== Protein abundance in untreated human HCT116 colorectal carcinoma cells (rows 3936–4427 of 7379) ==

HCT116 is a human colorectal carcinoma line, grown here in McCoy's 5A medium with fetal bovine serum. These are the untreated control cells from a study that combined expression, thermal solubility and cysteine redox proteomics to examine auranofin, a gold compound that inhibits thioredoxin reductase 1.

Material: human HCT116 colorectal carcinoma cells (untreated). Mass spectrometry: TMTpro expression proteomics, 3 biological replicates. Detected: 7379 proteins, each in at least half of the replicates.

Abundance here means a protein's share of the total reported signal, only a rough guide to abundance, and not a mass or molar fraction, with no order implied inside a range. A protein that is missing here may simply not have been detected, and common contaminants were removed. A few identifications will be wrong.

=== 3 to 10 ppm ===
AAMDC
ABCB10
ABCB8
ABCF3
ACOX3
ACSL1
ACTR5
AFG2B
AFTPH
AKAP1
AKT2
ALG12
ALG9
ALKBH1
ALKBH5
ANAPC5
ANKFY1
ANKHD1
ANO6
AP1AR
AP1S1
AP1S3
APC
APPL1
ARHGAP10
ARHGEF10
ARHGEF12
ARIH2
ARRB1
ASF1B
ATP11C
ATXN3
BAG4
BAG5
BAZ1A
BCKDHA
BCL9
BECN1
BET1L
BLOC1S4
BLOC1S5
BLTP3A
BPGM
BRAP
BRK1
BUB1B
BUD13
BUD31
C10orf67
C18orf32
CACTIN
CALB2
CALCOCO1
CAMSAP1
CARNMT1
CASP8
CCDC186
CCNY
CD55
CDC23
CDC27
CDC42BPA
CDCA2
CDK2AP2
CDK4
CDK5RAP2
CDK7
CDYL
CENPF
CEP85
CHCHD1
CHD7
CHPF
CHTF18
CLCN7
CLN5
CMAS
CMTM4
CNOT10
CNOT11
CNOT9
COG1
COG7
COL12A1
COMMD10
COMMD3
COQ5
COQ9
COX19
COX7A2L
CPSF4
CRLF3
CRNKL1
CRYL1
CST3
CYB561
CYB5R4
CYP2S1
D2HGDH
DAXX
DCAF10
DCP1A
DDB2
DDHD1
DDX41
DDX50
DDX51
DERPC
DHDDS
DHTKD1
DIAPH2
DMD
DNAAF10
DNAJA3
DNAJB14
DNAJC10
DNAJC13
DNAJC15
DTL
DUS2
DUSP12
E2F3
ECD
EDRF1
EHHADH
EIF2AK1
EIF2D
EIF4EBP1
ELMO2
EMP3
ENGASE
EPB41L1
EPHB2
ESPN
EXOSC1
EXT2
EZH2
FAM174A
FAM76B
FAM83B
FAM83G
FAM8A1
FANCI
FBXO3
FBXO7
FKBP8
FKBPL
FOSL1
FOXRED1
FRA10AC1
FRMD8
FRMPD3
FZD7
GABARAP
GAL
GALNT3
GAR1
GATAD2B
GCC1
GCC2
GIPC1
GNAQ
GNL3L
GOPC
GPALPP1
GPATCH8
GSDMD
GTF3C5
GTPBP3
H2AC21
H2AC25
HAUS6
HEATR5B
HGH1
HID1
HMMR
HPF1
HS1BP3
HSBP1
HSP90AB4P
HYAL2
IFT25
IGSF3
INF2
INPPL1
INTS1
IRS2
ITCH
JAG2
JMJD1C
JTB
KAT8
KDM2A
KGD4
KLHDC4
KRTCAP3
LARS2
LCMT1
LEO1
LIAS
LRRC8A
LRRC8C
LRWD1
LUC7L
MALT1
MAN2B1
MAP2K7
MAP7D1
MARK2
MBD3
MBNL2
MCEE
MCRIP1
MED12
MED24
MED8
MEPCE
METTL13
MFN1
MINK1
MIX23
MLF2
MLST8
MMGT1
MOB3A
MON2
MORF4L1
MPDU1
MPHOSPH8
MPP7
MRC2
MRM1
MRPL21
MRPL35
MRPL57
MRPS7
MT-ND5
MTHFS
MTMR12
MTMR3
MVB12A
MYCBP
N4BP1
NAIF1
NCAPG
NCK1
NCOA3
NDC80
NDE1
NDRG2
NEK7
NEU1
NHEJ1
NHSL3
NKAP
NMT2
NOA1
NOC4L
NOCT
NOL12
NOMO1
NR2F2
NSMAF
NSMCE1
NSMCE3
NUB1
ODR4
OPA3
ORC4
OSBPL9
OTULIN
PAAT
PANX1
PARS2
PATJ
PCDH1
PDCL
PDF
PDRG1
PDZD8
PET117
PEX13
PHF10
PHIP
PHLDB1
PI4KA
PIK3C3
PIP5K1A
PISD
PLA2G4A
PLCG1
PLEKHF2
PLEKHG3
PLEKHO2
POGLUT1
POGLUT2
POLR2M
POLR3A
POM121
POP5
POP7
PPIC
PPM1D
PPOX
PPP1R21
PPP2R5E
PRAF2
PRC1
PRIM2
PRKACB
PRKAG1
PRKCA
PRXL2B
PSEN2
PSMB9
PTAR1
PTDSS2
PTGES
PTPN6
PTPRG
PUM2
PURB
RAB27A
RAB33B
RAB3IL1
RAB43
RAB6C
RACGAP1
RAD51
RAD51AP1
RANGRF
RAP2C
RBFOX1
RBM15
RBM19
RBM27
RBM7
RCOR1
RELL1
REPS1
RFC3
RHBDD1
RHBDF2
RILPL1
RINT1
RIOK2
RIOX2
RIPK1
RNASEH2A
RNF113A
RNF214
ROR2
RPAIN
RPL39
RRP36
SCAF4
SCRN2
SEC14L2
SEC24B
SELENOI
SEMA4B
SEPTIN6
SETDB1
SGF29
SH2D4A
SH3BP5L
SHKBP1
SHOC2
SIGMAR1
SIL1
SIRT5
SLC12A4
SLC12A6
SLC25A40
SLC2A3
SLC37A3
SLC39A11
SLC39A6
SLU7
SLX9
SMARCA1
SMC5
SMURF2
SNTB2
SNX27
SNX4
SP3
SPAG7
SPG7
SPINDOC
SPTY2D1
SRC
SRGAP1
SRPK2
SRSF10
SRSF4
SSH1
STEAP1
STEAP3
STK11
STK26
STX18
STXBP1
STXBP3
STXBP5
SULT1A1
SUPT4H1
TAB1
TACO1
TAF10
TAF7
TAF9
TAMM41
TANK
TARS2
TAX1BP1
TBK1
TCF7L2
TCHH
TDP2
TENT4B
TFB1M
TFCP2
TGFB1
THUMPD2
TIMM8B
TIMP1
TM9SF1
TMEM11
TMEM38B
TMEM63B
TMUB2
TOM1L1
TOMM5
TPK1
TRIM21
TRIM32
TRIM33
TRIM69
TRIO
TRIP4
TRMT11
TRMT5
TSPAN6
TSR2
TTC27
TTI1
TUBE1
TUSC2
TXNL4A
TXNL4B
TYMS
UBAC1
UBE2E1
UBE4A
UBR2
UNG
UQCC4
USF2
USP11
USP47
UTP23
VPS11
VPS16
VPS51
VPS52
VRK2
VTI1B
WAC
WASL
WDR6
WDR7
WDR73
WDSUB1
WLS
XIRP2
XPO6
XRN1
ZBTB7A
ZBTB8OS
ZC3H13
ZDHHC5
ZFC3H1
ZFP36
ZFP36L1
ZFP91
ZFYVE19
ZNF148
ZNF326
ZNF33B
ZNF428
ZNF827